## PF3D7_1218500 – Dynamin-like protein, putative, Plasmodium falciparum [Q8I5M3]

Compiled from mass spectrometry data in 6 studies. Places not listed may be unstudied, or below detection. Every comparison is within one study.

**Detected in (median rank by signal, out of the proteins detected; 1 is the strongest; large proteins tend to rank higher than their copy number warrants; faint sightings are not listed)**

* gametocytes — rank 340 of 4300 (1 study)
* cultured cells — rank 490 of 3500 (3 studies, 310 to 570)
* cultured cells (Plasmodium falciparum with Homo sapiens) — rank 440 of 2500 (1 study)
* asexual blood stage (Plasmodium falciparum with Homo sapiens) — rank 850 of 5900 (1 study)
* stage V gametocytes — rank 900 of 2300 (1 study)